**Equus caballus H1-5 H1.5 linker histone, cluster member**

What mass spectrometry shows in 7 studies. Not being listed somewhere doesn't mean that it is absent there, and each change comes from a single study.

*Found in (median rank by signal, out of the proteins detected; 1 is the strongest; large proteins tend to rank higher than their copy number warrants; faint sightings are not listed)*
  endometrium: no. 33 of 2000 (1 study)
  articular cartilage: no. 170 of 3000 (1 study)
  synovial fluid: no. 220 of 670 (1 study)
  common digital extensor tendon: no. 630 of 3800 (1 study)
  superficial digital flexor tendon: no. 710 of 4600 (1 study)
  yolk sac fluid: no. 300 of 660 (1 study)
  deep digital flexor tendon: no. 980 of 3900 (1 study)
  myofibroblasts: no. 1400 of 3200 (1 study)

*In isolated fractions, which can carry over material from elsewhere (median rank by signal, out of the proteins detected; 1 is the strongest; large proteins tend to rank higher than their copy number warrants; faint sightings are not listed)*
  superficial digital flexor tendon, interfascicular matrix: no. 79 of 370 (1 study)
  co-culture, culture medium: no. 150 of 600 (1 study)
  myofibroblasts, culture medium: no. 160 of 610 (1 study)

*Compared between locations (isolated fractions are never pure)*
  deep digital flexor tendon vs common digital extensor tendon, in Equus caballus: 1.5-fold lower (n=19)